## Proteins in serum and plasma from healthy human controls

Blood serum or plasma was collected from healthy people who served as controls in a study of glycogen storage disease types Ia and Ib, inherited disorders of liver glucose release caused by defects in glucose-6-phosphatase or its transporter. The samples were delipidated, briefly run into a gel and digested, and proteins were measured by label-free mass spectrometry. Controls include both serum and plasma, which differ mainly in clotting proteins such as fibrinogen that are consumed when serum forms.

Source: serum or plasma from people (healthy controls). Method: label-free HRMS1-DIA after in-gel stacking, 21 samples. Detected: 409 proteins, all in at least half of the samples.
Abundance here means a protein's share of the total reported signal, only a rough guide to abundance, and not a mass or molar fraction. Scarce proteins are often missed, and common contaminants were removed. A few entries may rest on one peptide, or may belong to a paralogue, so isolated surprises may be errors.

| gene name | name | share (ppm) | found in |
| --- | --- | --- | --- |
| ALB | Albumin | 380000 | 21/21 |
| APOA1 | Apolipoprotein A-I | 100000 | 21/21 |
| IGHG1 | Immunoglobulin heavy constant gamma 1 | 84000 | 21/21 |
| SERPINA1 | Alpha-1-antitrypsin | 40000 | 21/21 |
| TF | Serotransferrin | 39000 | 21/21 |
| HPX | Hemopexin | 23000 | 21/21 |
| APOA2 | Apolipoprotein A-II | 17000 | 21/21 |
| P0DOX2 | Immunoglobulin alpha-2 heavy chain | 12000 | 21/21 |
| IGHA1 | Immunoglobulin heavy constant alpha 1 | 9200 | 21/21 |
| SERPINA3 | Alpha-1-antichymotrypsin | 8800 | 21/21 |
| HP | Haptoglobin | 8500 | 21/21 |
| KNG1 | Kininogen-1 | 7800 | 21/21 |
| IGHG2 | Immunoglobulin heavy constant gamma 2 | 7700 | 21/21 |
| C3 | Complement C3 | 7300 | 21/21 |
| GC | Vitamin D-binding protein | 6700 | 21/21 |
| HBB | Hemoglobin subunit beta | 6300 | 21/21 |
| CP | Ceruloplasmin | 6200 | 21/21 |
| A2M | Alpha-2-macroglobulin | 6200 | 21/21 |
| TTR | Transthyretin | 5500 | 21/21 |
| APOA4 | Apolipoprotein A-IV | 5500 | 21/21 |
| IGLC3 | Immunoglobulin lambda constant 3 | 5400 | 21/21 |
| SERPING1 | Plasma protease C1 inhibitor | 5400 | 21/21 |
| ITIH4 | Inter-alpha-trypsin inhibitor heavy chain H4 | 5000 | 21/21 |
| ORM1 | Alpha-1-acid glycoprotein 1 | 5000 | 21/21 |
| SERPINC1 | Antithrombin-III | 4900 | 21/21 |
| IGKV2D-29 | Immunoglobulin kappa variable 2D-29 | 4600 | 21/21 |
| F2 | Prothrombin | 4600 | 21/21 |
| CFB | Complement factor B | 4300 | 21/21 |
| IGLL5 | Immunoglobulin lambda-like polypeptide 5 | 3600 | 21/21 |
| A1BG | Alpha-1B-glycoprotein | 3500 | 21/21 |
| AHSG | Alpha-2-HS-glycoprotein | 3500 | 21/21 |
| PLG | Plasminogen | 3200 | 21/21 |
| ITIH1 | Inter-alpha-trypsin inhibitor heavy chain H1 | 3200 | 21/21 |
| IGKV3-15 | Immunoglobulin kappa variable 3-15 | 3200 | 21/21 |
| CFH | Complement factor H | 3100 | 21/21 |
| C4A | Complement C4-A | 2800 | 21/21 |
| ITIH2 | Inter-alpha-trypsin inhibitor heavy chain H2 | 2700 | 21/21 |
| HBA1 | Hemoglobin subunit alpha | 2600 | 21/21 |
| APCS | Serum amyloid P-component | 2600 | 21/21 |
| AGT | Angiotensinogen | 2500 | 21/21 |
| P0DOX7 | Immunoglobulin kappa light chain | 2500 | 21/21 |
| APOH | Beta-2-glycoprotein 1 | 2500 | 21/21 |
| SERPIND1 | Heparin cofactor 2 | 2300 | 21/21 |
| APOE | Apolipoprotein E | 2200 | 21/21 |
| AFM | Afamin | 2000 | 21/21 |
| IGHG4 | Immunoglobulin heavy constant gamma 4 | 2000 | 21/21 |
| C9 | Complement component C9 | 1900 | 21/21 |
| IGKV3-20 | Immunoglobulin kappa variable 3-20 | 1900 | 21/21 |
| GSN | Gelsolin | 1800 | 21/21 |
| CLU | Clusterin | 1800 | 21/21 |
| VTN | Vitronectin | 1800 | 21/21 |
| RBP4 | Retinol-binding protein 4 | 1600 | 21/21 |
| PGLYRP2 | N-acetylmuramoyl-L-alanine amidase | 1600 | 21/21 |
| PON1 | Serum paraoxonase/arylesterase 1 | 1500 | 21/21 |
| IGHV3-7 | Immunoglobulin heavy variable 3-7 | 1400 | 21/21 |
| SAA4 | Serum amyloid A-4 protein | 1200 | 21/21 |
| P0DOX6 | Immunoglobulin mu heavy chain | 1200 | 21/21 |
| APOC3 | Apolipoprotein C-III | 1200 | 21/21 |
| AMBP | Protein AMBP | 1200 | 21/21 |
| FGG | Fibrinogen gamma chain | 1200 | 21/21 |
| APOC1 | Apolipoprotein C-I | 1100 | 21/21 |
| IGHV3-73 | Immunoglobulin heavy variable 3-73 | 1100 | 21/21 |
| SERPINF1 | Pigment epithelium-derived factor | 1100 | 21/21 |
| SERPINF2 | Alpha-2-antiplasmin | 1100 | 21/21 |
| IGHV3-30/IGHV3-30-5 | Immunoglobulin heavy variable 3-30 | 1100 | 21/21 |
| CPN2 | Carboxypeptidase N subunit 2 | 1100 | 21/21 |
| IGKV3D-11/IGKV3-11 | Immunoglobulin kappa variable 3D-11 | 1100 | 21/21 |
| IGKV4-1 | Immunoglobulin kappa variable 4-1 | 1100 | 21/21 |
| IGHV4-34 | Immunoglobulin heavy variable 4-34 | 970 | 21/21 |
| C5 | Complement C5 | 960 | 21/21 |
| APOD | Apolipoprotein D | 940 | 21/21 |
| HRG | Histidine-rich glycoprotein | 900 | 21/21 |
| IGKV3D-20 | Immunoglobulin kappa variable 3D-20 | 900 | 21/21 |
| HPR | Haptoglobin-related protein | 900 | 21/21 |
| CFI | Complement factor I | 890 | 21/21 |
| APOB | Apolipoprotein B-100 | 870 | 21/21 |
| IGKC | Immunoglobulin kappa constant | 860 | 21/21 |
| ORM2 | Alpha-1-acid glycoprotein 2 | 860 | 21/21 |
| PZP | Pregnancy zone protein | 850 | 21/21 |
| C8G | Complement component C8 gamma chain | 850 | 21/21 |
| FGB | Fibrinogen beta chain | 830 | 21/21 |
| BNC2 | Zinc finger protein basonuclin-2 | 810 | 21/21 |
| PON3 | Serum paraoxonase/lactonase 3 | 810 | 21/21 |
| SERPINA6 | Corticosteroid-binding globulin | 810 | 21/21 |
| KLKB1 | Plasma kallikrein | 760 | 21/21 |
| IGHV1-46 | Immunoglobulin heavy variable 1-46 | 750 | 21/21 |
| C7 | Complement component C7 | 710 | 21/21 |
| LRG1 | Leucine-rich alpha-2-glycoprotein | 700 | 21/21 |
| APOM | Apolipoprotein M | 680 | 21/21 |
| C1R | Complement C1r subcomponent | 680 | 21/21 |
| PROS1 | Vitamin K-dependent protein S | 670 | 21/21 |
| SERPINA4 | Kallistatin | 660 | 21/21 |
| APOC2 | Apolipoprotein C-II | 650 | 21/21 |
| C1S | Complement C1s subcomponent | 650 | 21/21 |
| C8B | Complement component C8 beta chain | 620 | 21/21 |
| C6 | Complement component C6 | 620 | 21/21 |
| F12 | Coagulation factor XII | 570 | 21/21 |
| APOL1 | Apolipoprotein L1 | 570 | 21/21 |
| IGHM | Immunoglobulin heavy constant mu | 530 | 21/21 |
| IGHV3-74 | Immunoglobulin heavy variable 3-74 | 510 | 21/21 |
| LUM | Lumican | 480 | 21/21 |
| IGKV2D-24/IGKV2-24 | Probable non-functional immunoglobulin kappa variable 2D-24 | 470 | 21/21 |
| HABP2 | Factor VII-activating protease | 470 | 21/21 |
| IGLV7-43 | Immunoglobulin lambda variable 7-43 | 470 | 21/21 |
| CPN1 | Carboxypeptidase N catalytic chain | 460 | 21/21 |
| PPBP | Platelet basic protein | 430 | 21/21 |
| IGLV8-61 | Immunoglobulin lambda variable 8-61 | 430 | 21/21 |
| C8A | Complement component C8 alpha chain | 430 | 21/21 |
| GCN1 | Stalled ribosome sensor GCN1 | 430 | 21/21 |
| IGHV1-2 | Immunoglobulin heavy variable 1-2 | 420 | 21/21 |
| C4BPA | C4b-binding protein alpha chain | 420 | 21/21 |
| IGFALS | Insulin-like growth factor-binding protein complex acid labile subunit | 420 | 21/21 |
| IGHV3-49 | Immunoglobulin heavy variable 3-49 | 410 | 21/21 |
| AZGP1 | Zinc-alpha-2-glycoprotein | 390 | 21/21 |
| C2 | Complement C2 | 390 | 21/21 |
| IGHV3-35 | Probable non-functional immunoglobulin heavy variable 3-35 | 380 | 21/21 |
| IGHG3 | Immunoglobulin heavy constant gamma 3 | 370 | 21/21 |
| IGHV3-9/IGHV3-43D | Immunoglobulin heavy variable 3-9 | 370 | 21/21 |
| SERPINA7 | Thyroxine-binding globulin | 370 | 21/21 |
| IGLV3-25 | Immunoglobulin lambda variable 3-25 | 360 | 21/21 |
| IGKV3D-15 | Immunoglobulin kappa variable 3D-15 | 350 | 21/21 |
| LBP | Lipopolysaccharide-binding protein | 340 | 21/21 |
| IGLV1-47 | Immunoglobulin lambda variable 1-47 | 330 | 21/21 |
| FGA | Fibrinogen alpha chain | 320 | 21/21 |
| C4B | Complement C4-B | 310 | 21/21 |
| IGLV1-51 | Immunoglobulin lambda variable 1-51 | 290 | 21/21 |
| IGHV3-72 | Immunoglobulin heavy variable 3-72 | 290 | 21/21 |
| CFHR1 | Complement factor H-related protein 1 | 280 | 21/21 |
| CLEC3B | Tetranectin | 260 | 21/21 |
| IGKV1-5 | Immunoglobulin kappa variable 1-5 | 260 | 21/21 |
| CPB2 | Carboxypeptidase B2 | 250 | 21/21 |
| ACTB/ACTG1 | Actin, cytoplasmic 1 | 240 | 21/21 |
| STAT2 | Signal transducer and activator of transcription 2 | 230 | 21/21 |
| MST1 | Hepatocyte growth factor-like protein | 210 | 21/21 |
| IGLV6-57 | Immunoglobulin lambda variable 6-57 | 200 | 21/21 |
| IGLV3-21 | Immunoglobulin lambda variable 3-21 | 200 | 21/21 |
| IGLV3-19 | Immunoglobulin lambda variable 3-19 | 200 | 21/21 |
| IGHV6-1 | Immunoglobulin heavy variable 6-1 | 200 | 21/21 |
| F10 | Coagulation factor X | 190 | 21/21 |
| CNDP1 | Beta-Ala-His dipeptidase | 190 | 21/21 |
| F9 | Coagulation factor IX | 180 | 21/21 |
| IGKJ1 | Immunoglobulin kappa joining 1 | 180 | 21/21 |
| ITIH3 | Inter-alpha-trypsin inhibitor heavy chain H3 | 170 | 21/21 |
| IGKV1-8/IGKV1-9 | Immunoglobulin kappa variable 1-8 | 170 | 21/21 |
| IGHV3-64D | Immunoglobulin heavy variable 3-64D | 150 | 21/21 |
| BCHE | Cholinesterase | 150 | 21/21 |
| APOF | Apolipoprotein F | 150 | 21/21 |
| CFHR2 | Complement factor H-related protein 2 | 140 | 21/21 |
| IGKV1-12/IGKV1D-12 | Immunoglobulin kappa variable 1-12 | 140 | 21/21 |
| EIF3A | Eukaryotic translation initiation factor 3 subunit A | 140 | 21/21 |
| IGKV1-39/IGKV1D-39 | Immunoglobulin kappa variable 1-39 | 140 | 21/21 |
| GPLD1 | Phosphatidylinositol-glycan-specific phospholipase D | 140 | 21/21 |
| C1QA | Complement C1q subcomponent subunit A | 140 | 21/21 |
| GPX3 | Glutathione peroxidase 3 | 130 | 21/21 |
| IGHD | Immunoglobulin heavy constant delta | 130 | 21/21 |
| IGKV1-17 | Immunoglobulin kappa variable 1-17 | 120 | 21/21 |
| CD14 | Monocyte differentiation antigen CD14 | 120 | 21/21 |
| PNPLA8 | Calcium-independent phospholipase A2-gamma | 120 | 21/21 |
| GALE | UDP-glucose 4-epimerase | 120 | 21/21 |
| FBLN1 | Fibulin-1 | 120 | 21/21 |
| HGFAC | Hepatocyte growth factor activator serine protease | 120 | 21/21 |
| F13B | Coagulation factor XIII B chain | 120 | 21/21 |
| IGHV5-51 | Immunoglobulin heavy variable 5-51 | 110 | 21/21 |
| SHBG | Sex hormone-binding globulin | 110 | 21/21 |
| SERPINA5 | Plasma serine protease inhibitor | 110 | 21/21 |
| FN1 | Fibronectin | 110 | 21/21 |
| APOC4 | Apolipoprotein C-IV | 110 | 21/21 |
| ADARB1 | Double-stranded RNA-specific editase 1 | 110 | 21/21 |
| WDR11 | WD repeat-containing protein 11 | 110 | 21/21 |
| MASP1 | Mannan-binding lectin serine protease 1 | 100 | 21/21 |
| JCHAIN | Immunoglobulin J chain | 96 | 21/21 |
| LGALS3BP | Galectin-3-binding protein | 94 | 21/21 |
| SERPINA10 | Protein Z-dependent protease inhibitor | 90 | 21/21 |
| CD5L | CD5 antigen-like | 86 | 21/21 |
| IGKV6-21 | Immunoglobulin kappa variable 6-21 | 84 | 21/21 |
| TEX51 | Testis-expressed protein 51 | 82 | 21/21 |
| CENPS | Centromere protein S | 82 | 21/21 |
| ACTA1 | Actin, alpha skeletal muscle | 79 | 21/21 |
| DNAAF4 | Dynein axonemal assembly factor 4 | 79 | 21/21 |
| CAMP | Cathelicidin antimicrobial peptide | 78 | 21/21 |
| SH3BGRL3 | SH3 domain-binding glutamic acid-rich-like protein 3 | 78 | 21/21 |
| IGHV3-13 | Immunoglobulin heavy variable 3-13 | 77 | 21/21 |
| PLTP | Phospholipid transfer protein | 77 | 21/21 |
| FETUB | Fetuin-B | 76 | 21/21 |
| TGFBI | Transforming growth factor-beta-induced protein ig-h3 | 74 | 21/21 |
| IGHV4-4 | Immunoglobulin heavy variable 4-4 | 72 | 21/21 |
| CA1 | Carbonic anhydrase 1 | 72 | 21/21 |
| IGHV3-43 | Immunoglobulin heavy variable 3-43 | 71 | 21/21 |
| IGLV3-9 | Immunoglobulin lambda variable 3-9 | 71 | 21/21 |
| LCAT | Phosphatidylcholine-sterol acyltransferase | 70 | 21/21 |
| IGHV3-15 | Immunoglobulin heavy variable 3-15 | 69 | 21/21 |
| C1QC | Complement C1q subcomponent subunit C | 69 | 21/21 |
| CRP | C-reactive protein | 67 | 21/21 |
| F11 | Coagulation factor XI | 66 | 21/21 |
| ATRN | Attractin | 66 | 21/21 |
| IGKV1D-33/IGKV1-33 | Immunoglobulin kappa variable 1D-33 | 66 | 21/21 |
| MAEL | Protein maelstrom homolog | 66 | 21/21 |
| PCYOX1 | Prenylcysteine oxidase 1 | 65 | 21/21 |
| C1RL | Complement C1r subcomponent-like protein | 65 | 21/21 |
| FCN3 | Ficolin-3 | 61 | 21/21 |
| EPHX1 | Epoxide hydrolase 1 | 61 | 21/21 |
| IGHV1-24 | Immunoglobulin heavy variable 1-24 | 60 | 21/21 |
| TTLL3 | Tubulin monoglycylase TTLL3 | 60 | 21/21 |
| P0DOX3 | Immunoglobulin delta heavy chain | 59 | 21/21 |
| PF4 | Platelet factor 4 | 58 | 21/21 |
| APOLD1 | Apolipoprotein L domain-containing protein 1 | 57 | 21/21 |
| PROZ | Vitamin K-dependent protein Z | 56 | 21/21 |
| IGLV2-8 | Immunoglobulin lambda variable 2-8 | 56 | 21/21 |
| IGKV1-27 | Immunoglobulin kappa variable 1-27 | 56 | 21/21 |
| IGLV3-27 | Immunoglobulin lambda variable 3-27 | 54 | 21/21 |
| IGKV2-28/IGKV2D-28 | Immunoglobulin kappa variable 2-28 | 54 | 21/21 |
| IGKV1-16 | Immunoglobulin kappa variable 1-16 | 52 | 21/21 |
| PROC | Vitamin K-dependent protein C | 52 | 21/21 |
| IGHV3-64 | Immunoglobulin heavy variable 3-64 | 50 | 21/21 |
| CDH5 | Cadherin-5 | 50 | 21/21 |
| LAMP2 | Lysosome-associated membrane glycoprotein 2 | 50 | 21/21 |
| IGLV5-45 | Immunoglobulin lambda variable 5-45 | 49 | 21/21 |
| SELENOP | Selenoprotein P | 48 | 21/21 |
| BTD | Biotinidase | 47 | 21/21 |
| MAP3K4 | Mitogen-activated protein kinase kinase kinase 4 | 45 | 20/21 |
| ADIPOQ | Adiponectin | 45 | 21/21 |
| IGHV2-26 | Immunoglobulin heavy variable 2-26 | 44 | 21/21 |
| F7 | Coagulation factor VII | 44 | 21/21 |
| F5 | Coagulation factor V | 44 | 21/21 |
| QSOX1 | Sulfhydryl oxidase 1 | 43 | 21/21 |
| IGKV1D-8 | Immunoglobulin kappa variable 1D-8 | 43 | 21/21 |
| HBD | Hemoglobin subunit delta | 42 | 21/21 |
| IGHV4-28 | Immunoglobulin heavy variable 4-28 | 42 | 21/21 |
| AFG2A | ATPase family gene 2 protein homolog A | 41 | 21/21 |
| TFRC | Transferrin receptor protein 1 | 40 | 21/21 |
| PI16 | Peptidase inhibitor 16 | 39 | 21/21 |
| MASP2 | Mannan-binding lectin serine protease 2 | 38 | 21/21 |
| F13A1 | Coagulation factor XIII A chain | 37 | 21/21 |
| ZGRF1 | 5'-3' DNA helicase ZGRF1 | 37 | 21/21 |
| C17orf50 | Uncharacterized protein C17orf50 | 37 | 21/21 |
| IGKV2D-30 | Immunoglobulin kappa variable 2D-30 | 37 | 21/21 |
| DBH | Dopamine beta-hydroxylase | 36 | 21/21 |
| IGHV5-10-1 | Immunoglobulin heavy variable 5-10-1 | 36 | 21/21 |
| SAA1 | Serum amyloid A-1 protein | 35 | 21/21 |
| XRN2 | 5'-3' exoribonuclease 2 | 35 | 21/21 |
| IGHV3-38 | Probable non-functional immunoglobulin heavy variable 3-38 | 34 | 20/21 |
| IGHV1-18 | Immunoglobulin heavy variable 1-18 | 34 | 21/21 |
| IGHV3-38-3 | Probable non-functional immunoglobulin heavy variable 3-38-3 | 34 | 21/21 |
| CFHR5 | Complement factor H-related protein 5 | 34 | 21/21 |
| IGFBP3 | Insulin-like growth factor-binding protein 3 | 34 | 21/21 |
| IGLV4-69 | Immunoglobulin lambda variable 4-69 | 33 | 21/21 |
| IGLV1-40 | Immunoglobulin lambda variable 1-40 | 33 | 21/21 |
| IGHV2-5 | Immunoglobulin heavy variable 2-5 | 32 | 21/21 |
| CD44 | CD44 antigen | 31 | 21/21 |
| IGF2 | Insulin-like growth factor 2 | 31 | 21/21 |
| PCOLCE | Procollagen C-endopeptidase enhancer 1 | 31 | 21/21 |
| IGLV2-11 | Immunoglobulin lambda variable 2-11 | 30 | 21/21 |
| CHST9 | Carbohydrate sulfotransferase 9 | 28 | 21/21 |
| NIPBL | Nipped-B-like protein | 28 | 21/21 |
| CA2 | Carbonic anhydrase 2 | 27 | 21/21 |
| ZC4H2 | Zinc finger C4H2 domain-containing protein | 27 | 21/21 |
| SPP2 | Secreted phosphoprotein 24 | 27 | 21/21 |
| PLXDC2 | Plexin domain-containing protein 2 | 26 | 21/21 |
| C4BPB | C4b-binding protein beta chain | 26 | 21/21 |
| THBS1 | Thrombospondin-1 | 25 | 21/21 |
| PROCR | Endothelial protein C receptor | 25 | 21/21 |
| PRDX6 | Peroxiredoxin-6 | 24 | 21/21 |
| PLA2G7 | Platelet-activating factor acetylhydrolase | 24 | 21/21 |
| IL1RAP | Interleukin-1 receptor accessory protein | 24 | 21/21 |
| EFEMP1 | EGF-containing fibulin-like extracellular matrix protein 1 | 24 | 21/21 |
| CST3 | Cystatin-C | 23 | 21/21 |
| HNRNPR | Heterogeneous nuclear ribonucleoprotein R | 23 | 21/21 |
| CRISP3 | Cysteine-rich secretory protein 3 | 23 | 21/21 |
| LYVE1 | Lymphatic vessel endothelial hyaluronic acid receptor 1 | 22 | 21/21 |
| ECM1 | Extracellular matrix protein 1 | 22 | 21/21 |
| GGH | Gamma-glutamyl hydrolase | 22 | 21/21 |
| CFP | Properdin | 22 | 21/21 |
| AVIL | Advillin | 22 | 21/21 |
| IGLV3-16 | Immunoglobulin lambda variable 3-16 | 21 | 21/21 |
| PRDX2 | Peroxiredoxin-2 | 21 | 21/21 |
| C1QB | Complement C1q subcomponent subunit B | 21 | 21/21 |
| IGLV2-23 | Immunoglobulin lambda variable 2-23 | 21 | 21/21 |
| PFN1 | Profilin-1 | 21 | 21/21 |
| GAPDH | Glyceraldehyde-3-phosphate dehydrogenase | 21 | 21/21 |
| CFD | Complement factor D | 21 | 21/21 |
| CETP | Cholesteryl ester transfer protein | 21 | 21/21 |
| APMAP | Adipocyte plasma membrane-associated protein | 20 | 21/21 |
| RAP1B | Ras-related protein Rap-1b | 20 | 21/21 |
| IGKV6D-21 | Immunoglobulin kappa variable 6D-21 | 20 | 21/21 |
| MAN1A1 | Mannosyl-oligosaccharide 1,2-alpha-mannosidase IA | 20 | 21/21 |
| ACAN | Aggrecan core protein | 20 | 20/21 |
| COMP | Cartilage oligomeric matrix protein | 19 | 21/21 |
| LYZ | Lysozyme C | 19 | 21/21 |
| LDHB | L-lactate dehydrogenase B chain | 18 | 21/21 |
| MUC5B | Mucin-5B | 18 | 20/21 |
| IGLV3-1 | Immunoglobulin lambda variable 3-1 | 18 | 16/21 |
| S100A8 | Protein S100-A8 | 17 | 20/21 |
| PIGR | Polymeric immunoglobulin receptor | 17 | 21/21 |
| IGLV2-14 | Immunoglobulin lambda variable 2-14 | 17 | 21/21 |
| IGLL1 | Immunoglobulin lambda-like polypeptide 1 | 17 | 21/21 |
| MBL2 | Mannose-binding protein C | 17 | 21/21 |
| FZD9 | Frizzled-9 | 16 | 18/21 |
| ZNF844 | Zinc finger protein 844 | 16 | 20/21 |
| B2M | Beta-2-microglobulin | 16 | 21/21 |
| GP5 | Platelet glycoprotein V | 16 | 21/21 |
| VASN | Vasorin | 16 | 21/21 |
| NOMO1 | BOS complex subunit NOMO1 | 16 | 21/21 |
| CRTAC1 | Cartilage acidic protein 1 | 15 | 21/21 |
| ALDOB | Fructose-bisphosphate aldolase B | 15 | 21/21 |
| IGHV1-45 | Immunoglobulin heavy variable 1-45 | 15 | 21/21 |
| TNXB | Tenascin-X | 15 | 21/21 |
| FERMT3 | Fermitin family homolog 3 | 14 | 21/21 |
| IGLV2-18 | Immunoglobulin lambda variable 2-18 | 14 | 21/21 |
| LPA | Apolipoprotein(a) | 13 | 21/21 |
| IL1RL1 | Interleukin-1 receptor-like 1 | 13 | 19/21 |
| PRG2 | Bone marrow proteoglycan | 13 | 21/21 |
| ADH4 | All-trans-retinol dehydrogenase [NAD(+)] ADH4 | 12 | 21/21 |
| CENPH | Centromere protein H | 12 | 20/21 |
| PRG4 | Proteoglycan 4 | 12 | 21/21 |
| IGHV2-70D | Immunoglobulin heavy variable 2-70D | 12 | 21/21 |
| ERCC6 | DNA excision repair protein ERCC-6 | 11 | 20/21 |
| TLN1 | Talin-1 | 11 | 21/21 |
| LILRA3 | Leukocyte immunoglobulin-like receptor subfamily A member 3 | 11 | 21/21 |
| PPIA | Peptidyl-prolyl cis-trans isomerase A | 10 | 21/21 |
| SOD3 | Extracellular superoxide dismutase [Cu-Zn] | 10 | 21/21 |
| CFHR4 | Complement factor H-related protein 4 | 9.7 | 21/21 |
| PARN | Poly(A)-specific ribonuclease PARN | 9.2 | 18/21 |
| CDCP1 | CUB domain-containing protein 1 | 9.2 | 15/21 |
| LCP1 | Plastin-2 | 9.1 | 21/21 |
| MMRN1 | Multimerin-1 | 9.1 | 21/21 |
| SPARC | SPARC | 9 | 21/21 |
| COL18A1 | Collagen alpha-1(XVIII) chain | 9 | 21/21 |
| CES1 | Liver carboxylesterase 1 | 9 | 21/21 |
| VWF | von Willebrand factor | 8.9 | 21/21 |
| MMRN2 | Multimerin-2 | 8.9 | 21/21 |
| PCSK9 | Proprotein convertase subtilisin/kexin type 9 | 8.6 | 21/21 |
| HBG1/HBG2 | Hemoglobin subunit gamma-1 | 8.5 | 21/21 |
| IGHV1-69-2 | Immunoglobulin heavy variable 1-69-2 | 8.5 | 15/21 |
| IGKV1D-16 | Immunoglobulin kappa variable 1D-16 | 8.4 | 21/21 |
| HSPA5 | Endoplasmic reticulum chaperone BiP | 7.8 | 21/21 |
| YWHAZ | 14-3-3 protein zeta/delta | 7.8 | 21/21 |
| CFAP70 | Cilia- and flagella-associated protein 70 | 7.7 | 20/21 |
| S100A9 | Protein S100-A9 | 7.5 | 21/21 |
| VNN1 | Pantetheinase | 7.2 | 21/21 |
| PEPD | Xaa-Pro dipeptidase | 6.8 | 21/21 |
| ANPEP | Aminopeptidase N | 6.7 | 20/21 |
| TSKU | Tsukushi | 6.5 | 21/21 |
| FLNA | Filamin-A | 6.4 | 21/21 |
| FCN2 | Ficolin-2 | 6.2 | 21/21 |
| VCL | Vinculin | 6 | 21/21 |
| ANTXR2 | Anthrax toxin receptor 2 | 5.8 | 21/21 |
| IGHV3-48 | Immunoglobulin heavy variable 3-48 | 5.8 | 20/21 |
| CHL1 | Neural cell adhesion molecule L1-like protein | 5.7 | 21/21 |
| IGKV1D-13/IGKV1-13 | Immunoglobulin kappa variable 1D-13 | 5.1 | 21/21 |
| CTSD | Cathepsin D | 5.1 | 21/21 |
| GP1BA | Platelet glycoprotein Ib alpha chain | 5 | 15/21 |
| DPP4 | Dipeptidyl peptidase 4 | 4.2 | 21/21 |
| NCAM1 | Neural cell adhesion molecule 1 | 4.1 | 16/21 |
| SCP2 | Sterol carrier protein 2 | 4.1 | 20/21 |
| PKM | Pyruvate kinase PKM | 3.9 | 20/21 |
| CAT | Catalase | 3.8 | 21/21 |
| COL6A3 | Collagen alpha-3(VI) chain | 3.8 | 20/21 |
| PTPRJ | Receptor-type tyrosine-protein phosphatase eta | 3.7 | 19/21 |
| APOA5 | Apolipoprotein A-V | 3.7 | 16/21 |
| GSTO1 | Glutathione S-transferase omega-1 | 3.7 | 21/21 |
| NDUFC1 | NADH dehydrogenase [ubiquinone] 1 subunit C1, mitochondrial | 3.7 | 19/21 |
| MCAM | Cell surface glycoprotein MUC18 | 3.6 | 21/21 |
| BLVRB | Flavin reductase (NADPH) | 3.5 | 19/21 |
| MYH7 | Myosin-7 | 3.4 | 19/21 |
| GAR1 | H/ACA ribonucleoprotein complex subunit 1 | 3.4 | 19/21 |
| NRP1 | Neuropilin-1 | 3.2 | 19/21 |
| PVR | Poliovirus receptor | 3.2 | 21/21 |
| HMGCS2 | Hydroxymethylglutaryl-CoA synthase, mitochondrial | 2.7 | 13/21 |
| SYNE2 | Nesprin-2 | 2.5 | 19/21 |
| TUBA1B | Tubulin alpha-1B chain | 2.5 | 21/21 |
| CA6 | Carbonic anhydrase 6 | 2.5 | 18/21 |
| HSP90B1 | Endoplasmin | 2.4 | 18/21 |
| IGLC7 | Immunoglobulin lambda constant 7 | 2.3 | 21/21 |
| MSN | Moesin | 2.3 | 15/21 |
| TFPI | Tissue factor pathway inhibitor | 2.3 | 16/21 |
| CHI3L1 | Chitinase-3-like protein 1 | 2.2 | 19/21 |
| CD93/PCSK1N | Complement component C1q receptor | 2.2 | 18/21 |
| EHHADH | Peroxisomal bifunctional enzyme | 2.1 | 20/21 |
| PARVB | Beta-parvin | 2.1 | 18/21 |
| TPI1 | Triosephosphate isomerase | 2.1 | 18/21 |
| TUBB1 | Tubulin beta-1 chain | 1.9 | 19/21 |
| TPM3/TPM2/TPM1/… | Tropomyosin alpha-3 chain | 1.9 | 12/21 |
| IGLV5-52 | Immunoglobulin lambda variable 5-52 | 1.7 | 19/21 |
| TAGLN2 | Transgelin-2 | 1.6 | 16/21 |
| SAA2 | Serum amyloid A-2 protein | 1.6 | 15/21 |
| ABCA13 | ATP-binding cassette sub-family A member 13 | 1.3 | 12/21 |
| RAB11A/RAB11B | Ras-related protein Rab-11A | 1.3 | 18/21 |
| HSPG2 | Basement membrane-specific heparan sulfate proteoglycan core protein | 1.2 | 19/21 |
| IGKV3D-7 | Immunoglobulin kappa variable 3D-7 | 1.2 | 16/21 |
| RSU1 | Ras suppressor protein 1 | 1.2 | 15/21 |
| PCK2 | Phosphoenolpyruvate carboxykinase [GTP], mitochondrial | 1.1 | 19/21 |
| ASS1 | Argininosuccinate synthase | 1.1 | 21/21 |
| RAB27B/RAB27A | Ras-related protein Rab-27B | 1.1 | 21/21 |
| LAP3 | Cytosol aminopeptidase | 0.94 | 18/21 |
| CD163 | Scavenger receptor cysteine-rich type 1 protein M130 | 0.88 | 12/21 |
| ST7 | Suppressor of tumorigenicity 7 protein | 0.87 | 17/21 |
| TRBV4-2/TRBV4-3 | T cell receptor beta variable 4-2 | 0.85 | 14/21 |
| PDZK1IP1 | PDZK1-interacting protein 1 | 0.83 | 17/21 |
| XPNPEP2 | Xaa-Pro aminopeptidase 2 | 0.8 | 15/21 |
| PEBP1 | Phosphatidylethanolamine-binding protein 1 | 0.79 | 18/21 |
| RPS24 | Small ribosomal subunit protein eS24 | 0.78 | 12/21 |
| HTRA1 | Serine protease HTRA1 | 0.65 | 16/21 |
| WRN | Bifunctional 3'-5' exonuclease/ATP-dependent helicase WRN | 0.63 | 12/21 |
| ACTN4/ACTN1 | Alpha-actinin-4 | 0.49 | 12/21 |
| HSPE1 | 10 kDa heat shock protein, mitochondrial | 0.45 | 16/21 |
| ABCB9 | ABC-type oligopeptide transporter ABCB9 | 0.38 | 11/21 |
| IGHE | Immunoglobulin heavy constant epsilon | 0.36 | 12/21 |
| PDE4D | 3',5'-cyclic-AMP phosphodiesterase 4D | 0.13 | 14/21 |
| ADH1B/ADH1A | All-trans-retinol dehydrogenase [NAD(+)] ADH1B | 0.022 | 13/21 |

Albumin, apolipoprotein A-I, immunoglobulins and liver-made carriers and protease inhibitors such as alpha-1-antitrypsin, transferrin and hemopexin dominate, as expected for circulating blood. Hemoglobin chains appear at modest levels, consistent with slight red cell lysis. Fibrinogen alpha chain sits low in the ranking, as expected when some samples are serum, in which fibrinogen is used up by clotting.